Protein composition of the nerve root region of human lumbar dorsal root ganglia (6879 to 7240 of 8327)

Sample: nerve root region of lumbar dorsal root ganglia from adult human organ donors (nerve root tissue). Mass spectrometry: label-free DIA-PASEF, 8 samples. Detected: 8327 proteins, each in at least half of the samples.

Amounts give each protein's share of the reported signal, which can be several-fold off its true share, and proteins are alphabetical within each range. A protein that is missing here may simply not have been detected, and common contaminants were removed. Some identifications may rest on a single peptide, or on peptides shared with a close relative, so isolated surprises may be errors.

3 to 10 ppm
ABCA3 Phospholipid-transporting ATPase ABCA3
ABCD4 Lysosomal cobalamin transporter ABCD4
ACACB Acetyl-CoA carboxylase 2
ACD Adrenocortical dysplasia protein homolog
ACHE Acetylcholinesterase
ACTR5 Actin-related protein 5
ADAMTSL3 ADAMTS-like protein 3
ADCK1 AarF domain-containing protein kinase 1
ADCK5 Uncharacterized aarF domain-containing protein kinase 5
ADHFE1 Hydroxyacid-oxoacid transhydrogenase, mitochondrial
AKAP11 A-kinase anchor protein 11
AKAP7
ALKBH3 Alpha-ketoglutarate-dependent dioxygenase alkB homolog 3
ALKBH4 Alpha-ketoglutarate-dependent dioxygenase alkB homolog 4
AMPD3 AMP deaminase 3
AP1G2 AP-1 complex subunit gamma-like 2
AP5Z1 AP-5 complex subunit zeta-1
APBB2 Amyloid beta precursor protein binding family B member 2
ARMC9 LisH domain-containing protein ARMC9
ATCAY Caytaxin
ATL2 Atlastin-2
ATP11C Phospholipid-transporting ATPase IG
ATP13A2 Polyamine-transporting ATPase 13A2
ATP5PF ATP synthase peripheral stalk subunit F6, mitochondrial
ATP6V0A2 V-type proton ATPase 116 kDa subunit a 2
AVEN Cell death regulator Aven
BAG4 BAG family molecular chaperone regulator 4
BAIAP2L1 BAR/IMD domain-containing adapter protein 2-like 1
BBS5 BBSome complex member BBS5
BBX HMG box transcription factor BBX
BID BH3-interacting domain death agonist
BLNK B-cell linker protein
BMPR1A Bone morphogenetic protein receptor type-1A
BMPR1B Bone morphogenetic protein receptor type-1B
BNIP3L BCL2/adenovirus E1B 19 kDa protein-interacting protein 3-like
BOLA1 BolA-like protein 1
BRPF1 Peregrin
BSDC1 BSD domain-containing protein 1
BTBD11
C1orf50 Uncharacterized protein C1orf50
C3AR1 C3a anaphylatoxin chemotactic receptor
C5orf24 UPF0461 protein C5orf24
C5orf51
CBLB E3 ubiquitin-protein ligase CBL-B
CBWD1
CCDC122 Coiled-coil domain-containing protein 122
CCDC88B Coiled-coil domain-containing protein 88B
CCSER2 Serine-rich coiled-coil domain-containing protein 2
CD48 CD48 antigen
CD84 SLAM family member 5
CD93 Complement component C1q receptor
CDH7 Cadherin-7
CDK1 Cyclin-dependent kinase 1
CDK7 Cyclin-dependent kinase 7
CDKN1C Cyclin-dependent kinase inhibitor 1C
CEMIP Cell migration-inducing and hyaluronan-binding protein
CFAP300 Cilia- and flagella-associated protein 300
CIC Protein capicua homolog
CISD3 CDGSH iron-sulfur domain-containing protein 3, mitochondrial
CIZ1 Cip1-interacting zinc finger protein
CKMT2 Creatine kinase S-type, mitochondrial
CLEC5A C-type lectin domain family 5 member A
CLIC6 Chloride intracellular channel protein 6
CLMP CXADR-like membrane protein
CLSTN3 Calsyntenin-3
CNNM4 Metal transporter CNNM4
CNOT10 CCR4-NOT transcription complex subunit 10
CNOT11 CCR4-NOT transcription complex subunit 11
CPA1 Carboxypeptidase A1
CPE Carboxypeptidase E
CPTP Ceramide-1-phosphate transfer protein
CRYBG1 Beta/gamma crystallin domain-containing protein 1
CRYGS Gamma-crystallin S
CSF1 Macrophage colony-stimulating factor 1
CST6 Cystatin-M
CYP4F12 Cytochrome P450 4F12
DCHS1 Protocadherin-16
DCX Neuronal migration protein doublecortin
DHFR Dihydrofolate reductase
DHPS Deoxyhypusine synthase
DHX57 Putative ATP-dependent RNA helicase DHX57
DHX58 ATP-dependent RNA helicase DHX58
DNAAF9 Dynein axonemal assembly factor 9
DNAJC19 Mitochondrial import inner membrane translocase subunit TIM14
DNAJC21 DnaJ homolog subfamily C member 21
DNASE2 Deoxyribonuclease-2-alpha
DNTTIP1 Deoxynucleotidyltransferase terminal-interacting protein 1
DOCK3 Dedicator of cytokinesis protein 3
DTD2 D-aminoacyl-tRNA deacylase 2
EHMT1 Histone-lysine N-methyltransferase EHMT1
ELAVL2 ELAV-like protein 2
EMC9 ER membrane protein complex subunit 9
ENOSF1 Mitochondrial enolase superfamily member 1
ENTPD6 Ectonucleoside triphosphate diphosphohydrolase 6
EPHB4 Ephrin type-B receptor 4
ERCC3 General transcription and DNA repair factor IIH helicase/translocase subunit XPB
EVI5L EVI5-like protein
EXOSC3 Exosome complex component RRP40
EXTL2 Exostosin-like 2
FABP1 Fatty acid-binding protein, liver
FAM136A Protein FAM136A
FAM3A Protein FAM3A
FAM92A
FBXO38 F-box only protein 38
FCN1 Ficolin-1
FEZ2 Fasciculation and elongation protein zeta-2
FGFR1OP2 FGFR1 oncogene partner 2
FLT1 Vascular endothelial growth factor receptor 1
FPGS Folylpolyglutamate synthase, mitochondrial
GALNT11 Polypeptide N-acetylgalactosaminyltransferase 11
GASK1B Golgi-associated kinase 1B
GATC Glutamyl-tRNA(Gln) amidotransferase subunit C, mitochondrial
GCAT 2-amino-3-ketobutyrate coenzyme A ligase, mitochondrial
GDF10 Growth/differentiation factor 10
GDPD5 Glycerophosphodiester phosphodiesterase domain-containing protein 5
GDPGP1 GDP-D-glucose phosphorylase 1
GFOD1 Glucose-fructose oxidoreductase domain-containing protein 1
GFPT2 Glutamine--fructose-6-phosphate aminotransferase [isomerizing] 2
GGA2 ADP-ribosylation factor-binding protein GGA2
GIGYF1 GRB10-interacting GYF protein 1
GLT8D2 Glycosyltransferase 8 domain-containing protein 2
GNL3L Guanine nucleotide-binding protein-like 3-like protein
GPAT4 Glycerol-3-phosphate acyltransferase 4
GPRASP2 G-protein coupled receptor-associated sorting protein 2
GPX7 Glutathione peroxidase 7
GRAMD2B GRAM domain-containing protein 2B
GRK3 G protein-coupled receptor kinase 3
GTDC1 tRNA-queuosine alpha-mannosyltransferase
GTF2H4 General transcription factor IIH subunit 4
GTPBP2 GTP-binding protein 2
GYPC Glycophorin-C
HACL1 2-hydroxyacyl-CoA lyase 1
HAUS5 HAUS augmin-like complex subunit 5
HECW2 E3 ubiquitin-protein ligase HECW2
HEPH Hephaestin
HSPB7 Heat shock protein beta-7
IGFN1 Immunoglobulin-like and fibronectin type III domain-containing protein 1
IGKV2D-30 Immunoglobulin kappa variable 2D-30
INTS4 Integrator complex subunit 4
INTS7 Integrator complex subunit 7
INTS8 Integrator complex subunit 8
IRF5 Interferon regulatory factor 5
ISG20 Interferon-stimulated gene 20 kDa protein
ISY1 Pre-mRNA-splicing factor ISY1 homolog
JPT1 Jupiter microtubule associated homolog 1
KAT8 Histone acetyltransferase KAT8
KCNA6 Potassium voltage-gated channel subfamily A member 6
KCTD18 BTB/POZ domain-containing protein KCTD18
KCTD9 BTB/POZ domain-containing protein KCTD9
KIAA0319L Dyslexia-associated protein KIAA0319-like protein
KLHL13 Kelch-like protein 13
KLHL41 Kelch-like protein 41
KLRG2 Killer cell lectin-like receptor subfamily G member 2
KMT2A Histone-lysine N-methyltransferase 2A
KRI1 Protein KRI1 homolog
KRT19 Keratin, type I cytoskeletal 19
L3MBTL3 Lethal(3)malignant brain tumor-like protein 3
LDLRAP1 Low density lipoprotein receptor adapter protein 1
LILRA6 Leukocyte immunoglobulin-like receptor subfamily A member 6
LONP2 Lon protease homolog 2, peroxisomal
LRATD2 Protein LRATD2
LRRC4B Leucine-rich repeat-containing protein 4B
LRRK2 Leucine-rich repeat serine/threonine-protein kinase 2
LRRTM1 Leucine-rich repeat transmembrane neuronal protein 1
LRWD1 Leucine-rich repeat and WD repeat-containing protein 1
LTBP3 Latent-transforming growth factor beta-binding protein 3
MAD2L1BP MAD2L1-binding protein
MAGED4 Melanoma-associated antigen D4
MALT1 Mucosa-associated lymphoid tissue lymphoma translocation protein 1
MAN1C1 Mannosyl-oligosaccharide 1,2-alpha-mannosidase IC
MBL2 Mannose-binding protein C
MED1 Mediator of RNA polymerase II transcription subunit 1
MED24 Mediator of RNA polymerase II transcription subunit 24
MED27 Mediator of RNA polymerase II transcription subunit 27
MEF2D Myocyte-specific enhancer factor 2D
MEGF8 Multiple epidermal growth factor-like domains protein 8
MEI1 Meiosis inhibitor protein 1
MEOX1 Homeobox protein MOX-1
MET Hepatocyte growth factor receptor
METRNL Meteorin-like protein
METTL9 Protein-L-histidine N-pros-methyltransferase
MICU3 Calcium uptake protein 3, mitochondrial
MIEF1
MIER1 Mesoderm induction early response protein 1
MON1B Vacuolar fusion protein MON1 homolog B
MPPE1 Metallophosphoesterase 1
MPV17L2 Mpv17-like protein 2
MRPS35 Small ribosomal subunit protein mS35
MT-CO3 Cytochrome c oxidase subunit 3
MTFMT Methionyl-tRNA formyltransferase, mitochondrial
MTRR Methionine synthase reductase
MTUS1 Microtubule-associated tumor suppressor 1
NAA16 N-alpha-acetyltransferase 16, NatA auxiliary subunit
NAIP Baculoviral IAP repeat-containing protein 1
NANP N-acylneuraminate-9-phosphatase
NAPEPLD N-acyl-phosphatidylethanolamine-hydrolyzing phospholipase D
NBEA Neurobeachin
NCAN Neurocan core protein
NDEL1 Nuclear distribution protein nudE-like 1
NDUFB1 NADH dehydrogenase [ubiquinone] 1 beta subcomplex subunit 1
NFAT5 Nuclear factor of activated T-cells 5
NFATC4 Nuclear factor of activated T-cells, cytoplasmic 4
NKIRAS1 NF-kappa-B inhibitor-interacting Ras-like protein 1
NOL10 Nucleolar protein 10
NOS1AP Carboxyl-terminal PDZ ligand of neuronal nitric oxide synthase protein
NOS3 Nitric oxide synthase 3
NRIP3 Nuclear receptor-interacting protein 3
NSA2 Ribosome biogenesis protein NSA2 homolog
NSMAF Protein FAN
NSMCE1 Non-structural maintenance of chromosomes element 1 homolog
NSRP1 Nuclear speckle splicing regulatory protein 1
NSUN4 5-cytosine rRNA methyltransferase NSUN4
OR4K3 Olfactory receptor 4K3
ORAI1 Calcium release-activated calcium channel protein 1
OSCP1 Protein OSCP1
OVCA2 Esterase OVCA2
PAN2 PAN2-PAN3 deadenylation complex catalytic subunit PAN2
PAOX Peroxisomal N(1)-acetyl-spermine/spermidine oxidase
PARG Poly(ADP-ribose) glycohydrolase
PCDH9 Protocadherin-9
PCNT Pericentrin
PCSK2 Neuroendocrine convertase 2
PDE2A cGMP-dependent 3',5'-cyclic phosphodiesterase
PEX12 Peroxisome assembly protein 12
PHACTR4 Phosphatase and actin regulator 4
PHF10 PHD finger protein 10
PIK3CB Phosphatidylinositol 4,5-bisphosphate 3-kinase catalytic subunit beta isoform
PLCL1 Inactive phospholipase C-like protein 1
PLD6 Mitochondrial cardiolipin hydrolase
PLEKHG2 Pleckstrin homology domain-containing family G member 2
PLEKHG3 Pleckstrin homology domain-containing family G member 3
POLG DNA polymerase subunit gamma-1
POLR2M
POMGNT1 Protein O-linked-mannose beta-1,2-N-acetylglucosaminyltransferase 1
PPAN Suppressor of SWI4 1 homolog
PPBP Platelet basic protein
PPHLN1 Periphilin-1
PPIL2 RING-type E3 ubiquitin-protein ligase PPIL2
PPM1M Protein phosphatase 1M
PRAM1 PML-RARA-regulated adapter molecule 1
PRMT3 Protein arginine N-methyltransferase 3
PRRG3 Transmembrane gamma-carboxyglutamic acid protein 3
PRRX1 Paired mesoderm homeobox protein 1
PSME4 Proteasome activator complex subunit 4
PTPRK Receptor-type tyrosine-protein phosphatase kappa
PZP Pregnancy zone protein
QRSL1 Glutamyl-tRNA(Gln) amidotransferase subunit A, mitochondrial
RABAC1 Prenylated Rab acceptor protein 1
RALGAPA2 Ral GTPase-activating protein subunit alpha-2
RAPGEF6 Rap guanine nucleotide exchange factor 6
RASAL3 RAS protein activator like-3
RBM15B Putative RNA-binding protein 15B
RBMS2 RNA-binding motif, single-stranded-interacting protein 2
RCBTB2 RCC1 and BTB domain-containing protein 2
REG1A Lithostathine-1-alpha
RGL1 Ral guanine nucleotide dissociation stimulator-like 1
RGP1 RAB6A-GEF complex partner protein 2
RHOQ Rho-related GTP-binding protein RhoQ
RICTOR Rapamycin-insensitive companion of mTOR
RIF1 Telomere-associated protein RIF1
ROR1 Inactive tyrosine-protein kinase transmembrane receptor ROR1
RPUSD3 Mitochondrial mRNA pseudouridine synthase RPUSD3
RRAGB Ras-related GTP-binding protein B
RSRC2 Arginine/serine-rich coiled-coil protein 2
RTF2 Replication termination factor 2
RYBP RING1 and YY1-binding protein
SAMD4B Protein Smaug homolog 2
SCAF8 SR-related and CTD-associated factor 8
SCAP Sterol regulatory element-binding protein cleavage-activating protein
SDF2L1 Stromal cell-derived factor 2-like protein 1
SESN3 Sestrin-3
SETMAR Histone-lysine N-methyltransferase SETMAR
SFSWAP Splicing factor, suppressor of white-apricot homolog
SGK3 Serine/threonine-protein kinase Sgk3
SIL1 Nucleotide exchange factor SIL1
SIRT1 NAD-dependent protein deacetylase sirtuin-1
SLC25A29 Mitochondrial basic amino acids transporter
SLC25A30 Kidney mitochondrial carrier protein 1
SLC25A44 Solute carrier family 25 member 44
SLC30A5 Proton-coupled zinc antiporter SLC30A5
SLC30A6 Zinc transporter 6
SLC35E1 Solute carrier family 35 member E1
SLC39A6 Zinc transporter ZIP6
SLC4A1AP Kanadaptin
SLC5A6 Sodium-dependent multivitamin transporter
SLC6A13 Sodium- and chloride-dependent GABA transporter 2
SLC9A9 Sodium/hydrogen exchanger 9
SLC9B2 Sodium/hydrogen exchanger 9B2
SLCO2A1 Solute carrier organic anion transporter family member 2A1
SLITRK1 SLIT and NTRK-like protein 1
SMC5 Structural maintenance of chromosomes protein 5
SNAP47 Synaptosomal-associated protein 47
SNX13 Sorting nexin-13
SNX14 Sorting nexin-14
SOS2 Son of sevenless homolog 2
SOX8 Transcription factor SOX-8
SP2 Transcription factor Sp2
SPHK1 Sphingosine kinase 1
SQLE Squalene monooxygenase
SRCIN1 SRC kinase signaling inhibitor 1
SSU72 RNA polymerase II subunit A C-terminal domain phosphatase SSU72
ST6GALNAC2 Alpha-N-acetylgalactosaminide alpha-2,6-sialyltransferase 2
STUM Protein stum homolog
SUFU Suppressor of fused homolog
SUGCT Succinyl-CoA:glutarate CoA-transferase
SYBU Syntabulin
SYT10 Synaptotagmin-10
TACC2 Transforming acidic coiled-coil-containing protein 2
TAF12 Transcription initiation factor TFIID subunit 12
TAX1BP1 Tax1-binding protein 1
TDRKH Tudor and KH domain-containing protein
TEAD1 Transcriptional enhancer factor TEF-1
TELO2 Telomere length regulation protein TEL2 homolog
TESC Calcineurin B homologous protein 3
TH Tyrosine 3-monooxygenase
TJAP1 Tight junction-associated protein 1
TMC7 Transmembrane channel-like protein 7
TMCO4 Transmembrane and coiled-coil domain-containing protein 4
TMEM115 Transmembrane protein 115
TMEM120A Transmembrane protein 120A
TMEM120B Transmembrane protein 120B
TMEM143 Transmembrane protein 143
TMEM168 Transmembrane protein 168
TNFAIP8L2 Tumor necrosis factor alpha-induced protein 8-like protein 2
TNIP1 TNFAIP3-interacting protein 1
TNRC6B Trinucleotide repeat-containing gene 6B protein
TOR3A Torsin-3A
TOX4 TOX high mobility group box family member 4
TPGS1 Tubulin polyglutamylase complex subunit 1
TRAPPC2 Trafficking protein particle complex subunit 2
TRIM32 E3 ubiquitin-protein ligase TRIM32
TRIM41 E3 ubiquitin-protein ligase TRIM41
TRIM9 E3 ubiquitin-protein ligase TRIM9
TRMT6 tRNA (adenine(58)-N(1))-methyltransferase non-catalytic subunit TRM6
TRMT61A tRNA (adenine(58)-N(1))-methyltransferase catalytic subunit TRMT61A
TRRAP Transformation/transcription domain-associated protein
TSEN15 tRNA-splicing endonuclease subunit Sen15
TSPAN7 Tetraspanin-7
TSR2 Pre-rRNA-processing protein TSR2 homolog
TTC13 Tetratricopeptide repeat protein 13
TTC26
TTC27 Tetratricopeptide repeat protein 27
TULP3 Tubby-related protein 3
UBL7 Ubiquitin-like protein 7
UBR5 E3 ubiquitin-protein ligase UBR5
VAMP4 Vesicle-associated membrane protein 4
VLDLR Very low-density lipoprotein receptor
VPS72 Vacuolar protein sorting-associated protein 72 homolog
WAC WW domain-containing adapter protein with coiled-coil
WDR4 tRNA (guanine-N(7)-)-methyltransferase non-catalytic subunit WDR4
WDR55 WD repeat-containing protein 55
WDR59 GATOR2 complex protein WDR59
WIPF2 WAS/WASL-interacting protein family member 2
XPO6 Exportin-6
YOD1 Ubiquitin thioesterase OTU1
ZBTB20 Zinc finger and BTB domain-containing protein 20
ZBTB8OS Protein archease
ZDHHC8 Palmitoyltransferase ZDHHC8
ZFYVE26 Zinc finger FYVE domain-containing protein 26
ZNF346 Zinc finger protein 346
ZNF384 Zinc finger protein 384
ZNF787 Zinc finger protein 787